Title: capn5a (Calpain 5a) in Danio rerio

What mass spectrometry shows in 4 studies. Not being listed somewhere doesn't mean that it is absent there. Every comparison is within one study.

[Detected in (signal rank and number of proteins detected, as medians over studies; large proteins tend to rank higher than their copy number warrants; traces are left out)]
- sperm [#2200 of 4700 (1 study)]
- larval trunk [#2600 of 5700 (1 study)]
- PAC2 cells [#3500 of 6400 (1 study)]
- larva [#3600 of 6000 (1 study)]

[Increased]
- day 28 (late stationary phase) vs day 4 (early exponential phase) — zebrafish PAC2 embryonic cell line cultured cells — 1.6× (n=3)